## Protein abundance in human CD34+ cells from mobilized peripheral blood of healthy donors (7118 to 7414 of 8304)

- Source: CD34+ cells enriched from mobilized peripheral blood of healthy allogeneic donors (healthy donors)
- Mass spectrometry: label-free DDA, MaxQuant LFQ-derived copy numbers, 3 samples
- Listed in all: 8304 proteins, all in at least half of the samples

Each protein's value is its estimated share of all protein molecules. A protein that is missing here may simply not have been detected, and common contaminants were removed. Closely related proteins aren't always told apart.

rank,gene,protein name,amount (ppm),detected in
7118,NMRK1,Nicotinamide riboside kinase 1,0.056,2/3
7119,ZBTB24,Zinc finger and BTB domain-containing protein 24,0.055,3/3
7120,GON4L,GON-4-like protein,0.055,3/3
7121,LIPE,Hormone-sensitive lipase,0.055,3/3
7122,LONP2,"Lon protease homolog 2, peroxisomal",0.055,3/3
7123,TLCD3A,TLC domain-containing protein 3A,0.055,2/3
7124,F10,Coagulation factor X,0.055,2/3
7125,CTNNB1,Catenin beta-1,0.055,3/3
7126,ATP9A,Probable phospholipid-transporting ATPase IIA,0.055,3/3
7127,MARF1,Meiosis regulator and mRNA stability factor 1,0.055,3/3
7128,PIK3C2A,Phosphatidylinositol 4-phosphate 3-kinase C2 domain-containing subunit alpha,0.055,3/3
7129,RAB11FIP3,Rab11 family-interacting protein 3,0.055,3/3
7130,UBTD2,Ubiquitin domain-containing protein 2,0.055,3/3
7131,MAPKAP1,Target of rapamycin complex 2 subunit MAPKAP1,0.055,3/3
7132,PYROXD2,Pyridine nucleotide-disulfide oxidoreductase domain-containing protein 2,0.055,2/3
7133,TMEM181,Transmembrane protein 181,0.055,3/3
7134,HSP90AB3P,Putative heat shock protein HSP 90-beta-3,0.054,2/3
7135,HPS1,BLOC-3 complex member HPS1,0.054,3/3
7136,KDM6A,Lysine-specific demethylase 6A,0.054,3/3
7137,NHERF2,Na(+)/H(+) exchange regulatory cofactor NHE-RF2,0.054,2/3
7138,ZDHHC2,Palmitoyltransferase ZDHHC2,0.054,3/3
7139,FAM118A,Protein FAM118A,0.054,3/3
7140,TMEM232,Transmembrane protein 232,0.054,2/3
7141,TINF2,TERF1-interacting nuclear factor 2,0.054,3/3
7142,UBN2,Ubinuclein-2,0.054,3/3
7143,BOD1,Biorientation of chromosomes in cell division protein 1,0.054,2/3
7144,NISCH,Nischarin,0.054,3/3
7145,MKRN1,E3 ubiquitin-protein ligase makorin-1,0.054,3/3
7146,OSGEPL1,"tRNA N6-adenosine threonylcarbamoyltransferase, mitochondrial",0.054,3/3
7147,B3GNTL1,Queuosine-tRNA galactosyltransferase,0.054,3/3
7148,ERC2,ERC protein 2,0.054,2/3
7149,SLC25A17,Peroxisomal membrane protein PMP34,0.054,3/3
7150,MRTFB,Myocardin-related transcription factor B,0.053,3/3
7151,ADAM28,Disintegrin and metalloproteinase domain-containing protein 28,0.053,3/3
7152,TBC1D20,TBC1 domain family member 20,0.053,3/3
7153,DAG1,Dystroglycan 1,0.053,3/3
7154,SH3BP2,SH3 domain-binding protein 2,0.053,2/3
7155,KIF5A,Kinesin heavy chain isoform 5A,0.053,3/3
7156,AGAP1,"Arf-GAP with GTPase, ANK repeat and PH domain-containing protein 1",0.053,3/3
7157,THAP1,THAP domain-containing protein 1,0.053,3/3
7158,CUL7,Cullin-7,0.053,3/3
7159,CORO2A,Coronin-2A,0.053,3/3
7160,YBEY,Endoribonuclease YbeY,0.053,2/3
7161,SUFU,Suppressor of fused homolog,0.053,2/3
7162,TMCO4,Transmembrane and coiled-coil domain-containing protein 4,0.053,3/3
7163,TNK2,Activated CDC42 kinase 1,0.053,3/3
7164,RAD51B,DNA repair protein RAD51 homolog 2,0.053,3/3
7165,PRRC2B,Protein PRRC2B,0.052,3/3
7166,CEP152,Centrosomal protein of 152 kDa,0.052,3/3
7167,OSBPL7,Oxysterol-binding protein-related protein 7,0.052,3/3
7168,ANKRD16,Ankyrin repeat domain-containing protein 16,0.052,3/3
7169,TASOR2,Protein TASOR 2,0.052,3/3
7170,RB1CC1,RB1-inducible coiled-coil protein 1,0.052,3/3
7171,MAST4,Microtubule-associated serine/threonine-protein kinase 4,0.052,3/3
7172,IFT70A,Intraflagellar transport protein 70A,0.052,3/3
7173,C7orf25,UPF0415 protein C7orf25,0.052,2/3
7174,KBTBD2,Kelch repeat and BTB domain-containing protein 2,0.052,2/3
7175,ZDHHC17,Palmitoyltransferase ZDHHC17,0.052,3/3
7176,EMILIN1,EMILIN-1,0.052,3/3
7177,CEP120,Centrosomal protein of 120 kDa,0.051,3/3
7178,QSER1,Glutamine and serine-rich protein 1,0.051,3/3
7179,HACD1,Very-long-chain (3R)-3-hydroxyacyl-CoA dehydratase 1,0.051,2/3
7180,POLL,DNA polymerase lambda,0.051,3/3
7181,CLN6,Ceroid-lipofuscinosis neuronal protein 6,0.051,2/3
7182,ZFP90,Zinc finger protein 90 homolog,0.051,3/3
7183,TRMT13,tRNA:m(4)X modification enzyme TRM13 homolog,0.051,3/3
7184,HYCC2,Hyccin 2,0.051,3/3
7185,B4GALT1,"Beta-1,4-galactosyltransferase 1",0.051,3/3
7186,ZC3H12D,Probable ribonuclease ZC3H12D,0.051,2/3
7187,GRAMD1A,Protein Aster-A,0.051,3/3
7188,ZBTB43,Zinc finger and BTB domain-containing protein 43,0.051,3/3
7189,TCTN2,Tectonic-2,0.051,2/3
7190,CCDC77,Coiled-coil domain-containing protein 77,0.05,2/3
7191,TAF1A,TATA box-binding protein-associated factor RNA polymerase I subunit A,0.05,3/3
7192,TMEM104,Transmembrane protein 104,0.05,2/3
7193,RHOU,Rho-related GTP-binding protein RhoU,0.05,2/3
7194,HEMK2,Methyltransferase HEMK2,0.05,3/3
7195,DENND4A,C-myc promoter-binding protein,0.05,3/3
7196,EEPD1,Endonuclease/exonuclease/phosphatase family domain-containing protein 1,0.05,3/3
7197,ST7,Suppressor of tumorigenicity 7 protein,0.05,3/3
7198,FAM117B,Protein FAM117B,0.05,3/3
7199,CEMIP,Cell migration-inducing and hyaluronan-binding protein,0.05,2/3
7200,UACA,Uveal autoantigen with coiled-coil domains and ankyrin repeats,0.05,3/3
7201,ZRSR2,U2 small nuclear ribonucleoprotein auxiliary factor 35 kDa subunit-related protein 2,0.05,3/3
7202,NLRC4,NLR family CARD domain-containing protein 4,0.05,2/3
7203,REC8,Meiotic recombination protein REC8 homolog,0.05,2/3
7204,NR2C1,Nuclear receptor subfamily 2 group C member 1,0.05,3/3
7205,SOS2,Son of sevenless homolog 2,0.05,3/3
7206,AOAH,Acyloxyacyl hydrolase,0.05,2/3
7207,CORO2B,Coronin-2B,0.05,2/3
7208,TAF1C,TATA box-binding protein-associated factor RNA polymerase I subunit C,0.049,3/3
7209,SYNE2,Nesprin-2,0.049,3/3
7210,SLC17A5,Sialin,0.049,3/3
7211,ZFP1,Zinc finger protein 1 homolog,0.049,3/3
7212,GALNT6,Polypeptide N-acetylgalactosaminyltransferase 6,0.049,3/3
7213,ZNF141,Zinc finger protein 141,0.049,3/3
7214,MAP3K11,Mitogen-activated protein kinase kinase kinase 11,0.049,3/3
7215,NYNRIN,Protein NYNRIN,0.049,3/3
7216,RSPRY1,RING finger and SPRY domain-containing protein 1,0.049,3/3
7217,LIX1L,LIX1-like protein,0.049,3/3
7218,SNRK,SNF-related serine/threonine-protein kinase,0.049,3/3
7219,TBC1D25,TBC1 domain family member 25,0.049,3/3
7220,NOMO2,BOS complex subunit NOMO2,0.049,3/3
7221,TANC1,Protein TANC1,0.049,3/3
7222,HSP90AA5P,Putative heat shock protein HSP 90-alpha A5,0.049,2/3
7223,CASKIN2,Caskin-2,0.049,3/3
7224,PHF12,PHD finger protein 12,0.048,3/3
7225,NUFIP1,FMR1-interacting protein NUFIP1,0.048,3/3
7226,ZNF48,Zinc finger protein 48,0.048,3/3
7227,SLC39A9,Zinc transporter ZIP9,0.048,3/3
7228,RLF,Zinc finger protein Rlf,0.048,3/3
7229,RNF168,E3 ubiquitin-protein ligase RNF168,0.048,3/3
7230,PRODH,"Proline dehydrogenase 1, mitochondrial",0.048,3/3
7231,PIGB,"GPI alpha-1,2-mannosyltransferase 3",0.048,3/3
7232,SETDB2,Histone-lysine N-methyltransferase SETDB2,0.048,3/3
7233,IFT80,Intraflagellar transport protein 80 homolog,0.048,3/3
7234,UEVLD,Ubiquitin-conjugating enzyme E2 variant 3,0.048,3/3
7235,WASF3,Actin-binding protein WASF3,0.048,2/3
7236,TBC1D31,TBC1 domain family member 31,0.048,3/3
7237,ZMYM1,Zinc finger MYM-type protein 1,0.048,3/3
7238,ITPR3,"Inositol 1,4,5-trisphosphate-gated calcium channel ITPR3",0.048,3/3
7239,ARL6,ADP-ribosylation factor-like protein 6,0.048,3/3
7240,CRPPA,D-ribitol-5-phosphate cytidylyltransferase,0.048,2/3
7241,AKAP10,"A-kinase anchor protein 10, mitochondrial",0.048,3/3
7242,RRAS2,Ras-related protein R-Ras2,0.048,2/3
7243,GAN,Gigaxonin,0.048,3/3
7244,FZR1,Fizzy-related protein homolog,0.048,3/3
7245,DNAL1,Dynein axonemal light chain 1,0.048,2/3
7246,SIDT2,SID1 transmembrane family member 2,0.048,3/3
7247,JAML,Junctional adhesion molecule-like,0.047,3/3
7248,B3GNT2,"N-acetyllactosaminide beta-1,3-N-acetylglucosaminyltransferase 2",0.047,3/3
7249,FOSL2,Fos-related antigen 2,0.047,2/3
7250,BCAS4,Breast carcinoma-amplified sequence 4,0.047,2/3
7251,ADNP2,Activity-dependent neuroprotector homeobox protein 2,0.047,3/3
7252,GDF5,Growth/differentiation factor 5,0.047,3/3
7253,SIRT7,NAD-dependent protein deacetylase sirtuin-7,0.047,2/3
7254,ICE2,Little elongation complex subunit 2,0.047,3/3
7255,C1orf198,Uncharacterized protein C1orf198,0.047,3/3
7256,PITPNM1,Membrane-associated phosphatidylinositol transfer protein 1,0.047,3/3
7257,PRKAG2,5'-AMP-activated protein kinase subunit gamma-2,0.047,3/3
7258,ZNF655,Zinc finger protein 655,0.047,3/3
7259,FBXO42,F-box only protein 42,0.047,3/3
7260,CDADC1,Cytidine and dCMP deaminase domain-containing protein 1,0.046,3/3
7261,CIR1,Corepressor interacting with RBPJ 1,0.046,3/3
7262,EME1,Structure-specific endonuclease subunit EME1,0.046,3/3
7263,TTC21A,Tetratricopeptide repeat protein 21A,0.046,2/3
7264,N4BP2L2,NEDD4-binding protein 2-like 2,0.046,3/3
7265,DROSHA,Ribonuclease 3,0.046,3/3
7266,CENPK,Centromere protein K,0.046,3/3
7267,ZNF792,Zinc finger protein 792,0.046,3/3
7268,TFE3,Transcription factor E3,0.046,3/3
7269,KIAA0825,Uncharacterized protein KIAA0825,0.046,2/3
7270,AKTIP,AKT-interacting protein,0.046,2/3
7271,MANEA,"Glycoprotein endo-alpha-1,2-mannosidase",0.046,2/3
7272,ZNF445,Zinc finger protein 445,0.046,3/3
7273,TRIO,Triple functional domain protein,0.046,3/3
7274,CLK1,Dual specificity protein kinase CLK1,0.046,2/3
7275,PRMT7,Protein arginine N-methyltransferase 7,0.046,3/3
7276,ZNF623,Zinc finger protein 623,0.046,3/3
7277,SV2A,Synaptic vesicle glycoprotein 2A,0.046,3/3
7278,APBB1,Amyloid beta precursor protein binding family B member 1,0.046,3/3
7279,ABL2,Tyrosine-protein kinase ABL2,0.045,3/3
7280,GLCCI1,Glucocorticoid-induced transcript 1 protein,0.045,3/3
7281,ACOT4,Peroxisomal succinyl-coenzyme A thioesterase,0.045,3/3
7282,ELK1,ETS domain-containing protein Elk-1,0.045,2/3
7283,ARL10,ADP-ribosylation factor-like protein 10,0.045,2/3
7284,MIER3,Mesoderm induction early response protein 3,0.045,3/3
7285,KLHL11,Kelch-like protein 11,0.045,3/3
7286,SLC9A9,Sodium/hydrogen exchanger 9,0.045,3/3
7287,MLLT10,Protein AF-10,0.045,3/3
7288,P2RX7,P2X purinoceptor 7,0.045,3/3
7289,MBTD1,MBT domain-containing protein 1,0.045,3/3
7290,TTC13,Tetratricopeptide repeat protein 13,0.045,3/3
7291,FAAP100,Fanconi anemia core complex-associated protein 100,0.045,3/3
7292,NUDT14,Uridine diphosphate glucose pyrophosphatase NUDT14,0.045,2/3
7293,ANKRD33B,Ankyrin repeat domain-containing protein 33B,0.045,2/3
7294,ZNF417,Zinc finger protein 417,0.045,3/3
7295,CLCN6,H(+)/Cl(-) exchange transporter 6,0.045,3/3
7296,MAPK7,Mitogen-activated protein kinase 7,0.045,3/3
7297,PKD2,Polycystin-2,0.045,3/3
7298,RALGPS1,Ras-specific guanine nucleotide-releasing factor RalGPS1,0.044,2/3
7299,ST3GAL4,"CMP-N-acetylneuraminate-beta-galactosamide-alpha-2,3-sialyltransferase 4",0.044,2/3
7300,IFI44,Interferon-induced protein 44,0.044,3/3
7301,ZNRF1,E3 ubiquitin-protein ligase ZNRF1,0.044,2/3
7302,MAP3K8,Mitogen-activated protein kinase kinase kinase 8,0.044,3/3
7303,SCAP,Sterol regulatory element-binding protein cleavage-activating protein,0.044,3/3
7304,KLC2,Kinesin light chain 2,0.044,2/3
7305,ZNF264,Zinc finger protein 264,0.044,3/3
7306,PIK3R6,Phosphoinositide 3-kinase regulatory subunit 6,0.044,3/3
7307,SH3BP4,SH3 domain-binding protein 4,0.044,2/3
7308,ZC3H6,Zinc finger CCCH domain-containing protein 6,0.043,3/3
7309,TOPBP1,DNA topoisomerase 2-binding protein 1,0.043,3/3
7310,MEPE,Matrix extracellular phosphoglycoprotein,0.043,2/3
7311,LHFPL2,LHFPL tetraspan subfamily member 2 protein,0.043,2/3
7312,ZNF501,Zinc finger protein 501,0.043,3/3
7313,TMEM94,Transmembrane protein 94,0.043,3/3
7314,BEND5,BEN domain-containing protein 5,0.043,2/3
7315,REST,RE1-silencing transcription factor,0.043,3/3
7316,PHF1,PHD finger protein 1,0.043,3/3
7317,FBXL15,F-box/LRR-repeat protein 15,0.043,3/3
7318,FUT11,GDP-fucose protein O-fucosyltransferase 4,0.043,3/3
7319,MREG,Melanoregulin,0.043,3/3
7320,SLX4IP,Protein SLX4IP,0.043,3/3
7321,WDR20,WD repeat-containing protein 20,0.043,2/3
7322,PIP5K1C,Phosphatidylinositol 4-phosphate 5-kinase type-1 gamma,0.043,2/3
7323,FEM1B,Protein fem-1 homolog B,0.043,3/3
7324,GAB2,GRB2-associated-binding protein 2,0.043,3/3
7325,CRAMP1,Protein cramped-like,0.043,3/3
7326,DIP2A,Disco-interacting protein 2 homolog A,0.043,3/3
7327,TLR3,Toll-like receptor 3,0.042,3/3
7328,AJUBA,LIM domain-containing protein ajuba,0.042,2/3
7329,TAB3,TGF-beta-activated kinase 1 and MAP3K7-binding protein 3,0.042,3/3
7330,POMGNT1,"Protein O-linked-mannose beta-1,2-N-acetylglucosaminyltransferase 1",0.042,2/3
7331,MIB1,E3 ubiquitin-protein ligase MIB1,0.042,3/3
7332,RNF34,E3 ubiquitin-protein ligase RNF34,0.042,3/3
7333,ZBTB17,Zinc finger and BTB domain-containing protein 17,0.042,3/3
7334,CEP192,Centrosomal protein of 192 kDa,0.042,3/3
7335,IQCA1,Dynein regulatory complex protein 11,0.042,2/3
7336,TBC1D7,TBC1 domain family member 7,0.042,3/3
7337,BCLAF3,BCLAF1 and THRAP3 family member 3,0.042,3/3
7338,LMBR1,Limb region 1 protein homolog,0.042,3/3
7339,ARMC5,Armadillo repeat-containing protein 5,0.042,3/3
7340,SS18L1,Calcium-responsive transactivator,0.042,3/3
7341,ATR,Serine/threonine-protein kinase ATR,0.042,3/3
7342,CDK17,Cyclin-dependent kinase 17,0.042,3/3
7343,ASTE1,Single-strand DNA endonuclease ASTE1,0.042,3/3
7344,FOXN3,Forkhead box protein N3,0.042,3/3
7345,TYW5,tRNA wybutosine-synthesizing protein 5,0.041,3/3
7346,DUSP6,Dual specificity protein phosphatase 6,0.041,3/3
7347,HDX,Highly divergent homeobox,0.041,2/3
7348,AHR,Aryl hydrocarbon receptor,0.041,2/3
7349,LRRC1,Leucine-rich repeat-containing protein 1,0.041,3/3
7350,ZNF343,Zinc finger protein 343,0.041,3/3
7351,TMEM131,Transmembrane protein 131,0.041,3/3
7352,KLHL42,Kelch-like protein 42,0.041,3/3
7353,CLDND1,Claudin domain-containing protein 1,0.041,3/3
7354,DTX4,E3 ubiquitin-protein ligase DTX4,0.041,2/3
7355,FYN,Tyrosine-protein kinase Fyn,0.041,2/3
7356,TECPR1,Tectonin beta-propeller repeat-containing protein 1,0.041,3/3
7357,KIAA0513,Uncharacterized protein KIAA0513,0.041,3/3
7358,GAB1,GRB2-associated-binding protein 1,0.041,3/3
7359,SAXO2,Stabilizer of axonemal microtubules 2,0.041,2/3
7360,ZNF184,Zinc finger protein 184,0.041,3/3
7361,ACSL6,Long-chain-fatty-acid--CoA ligase 6,0.041,3/3
7362,KIAA0319L,Dyslexia-associated protein KIAA0319-like protein,0.041,3/3
7363,PLEKHO1,Pleckstrin homology domain-containing family O member 1,0.041,2/3
7364,RBM47,RNA-binding protein 47,0.041,2/3
7365,LDHD,"Probable D-lactate dehydrogenase, mitochondrial",0.041,2/3
7366,ITIH2,Inter-alpha-trypsin inhibitor heavy chain H2,0.04,3/3
7367,HERC2,E3 ubiquitin-protein ligase HERC2,0.04,3/3
7368,FUOM,Fucose mutarotase,0.04,2/3
7369,SH3BP5L,SH3 domain-binding protein 5-like,0.04,2/3
7370,PRR5,Proline-rich protein 5,0.04,2/3
7371,KIF7,Kinesin-like protein KIF7,0.04,3/3
7372,ARID3B,AT-rich interactive domain-containing protein 3B,0.04,2/3
7373,BSCL2,Seipin,0.04,2/3
7374,SCAND3,SCAN domain-containing protein 3,0.04,3/3
7375,PLG,Plasminogen,0.04,3/3
7376,POLRMT,"DNA-directed RNA polymerase, mitochondrial",0.04,3/3
7377,B4GALT7,"Beta-1,4-galactosyltransferase 7",0.04,3/3
7378,ZNF460,Zinc finger protein 460,0.04,2/3
7379,ZNF217,Zinc finger protein 217,0.04,3/3
7380,ADCK1,AarF domain-containing protein kinase 1,0.04,3/3
7381,ETS1,Protein C-ets-1,0.04,2/3
7382,PADI3,Protein-arginine deiminase type-3,0.04,2/3
7383,DAB2IP,Disabled homolog 2-interacting protein,0.04,3/3
7384,CNNM4,Metal transporter CNNM4,0.04,3/3
7385,ANK3,Ankyrin-3,0.04,3/3
7386,NAIF1,Nuclear apoptosis-inducing factor 1,0.04,2/3
7387,CSF2RA,Granulocyte-macrophage colony-stimulating factor receptor subunit alpha,0.04,2/3
7388,EDEM2,ER degradation-enhancing alpha-mannosidase-like protein 2,0.04,2/3
7389,EGFL7,Epidermal growth factor-like protein 7,0.04,2/3
7390,MPL,Thrombopoietin receptor,0.04,3/3
7391,TCP11L2,T-complex protein 11-like protein 2,0.04,3/3
7392,CEP104,Centrosomal protein of 104 kDa,0.04,3/3
7393,CPAP,Centrosomal P4.1-associated protein,0.039,2/3
7394,DNAJB2,DnaJ homolog subfamily B member 2,0.039,3/3
7395,JARID2,Protein Jumonji,0.039,3/3
7396,ZDHHC5,Palmitoyltransferase ZDHHC5,0.039,3/3
7397,AP3B2,AP-3 complex subunit beta-2,0.039,2/3
7398,ABCB11,Bile salt export pump,0.039,3/3
7399,EML1,Echinoderm microtubule-associated protein-like 1,0.039,3/3
7400,LTBR,Tumor necrosis factor receptor superfamily member 3,0.039,3/3
7401,KDM4B,Lysine-specific demethylase 4B,0.039,3/3
7402,CAPN15,Calpain-15,0.039,3/3
7403,CSNK1E,Casein kinase I isoform epsilon,0.039,2/3
7404,MGRN1,E3 ubiquitin-protein ligase MGRN1,0.038,3/3
7405,ZNF436,Zinc finger protein 436,0.038,2/3
7406,ZBTB7B,Zinc finger and BTB domain-containing protein 7B,0.038,2/3
7407,NSUN3,"tRNA (cytosine(34)-C(5))-methyltransferase, mitochondrial",0.038,3/3
7408,NEK6,Serine/threonine-protein kinase Nek6,0.038,2/3
7409,IFNGR1,Interferon gamma receptor 1,0.038,2/3
7410,CCDC92,Coiled-coil domain-containing protein 92,0.038,3/3
7411,MYH11,Myosin-11,0.038,2/3
7412,AK9,Adenylate kinase 9,0.038,3/3
7413,ADPRM,Manganese-dependent ADP-ribose/CDP-alcohol diphosphatase,0.038,3/3
7414,ATG16L2,Protein Atg16l2,0.038,3/3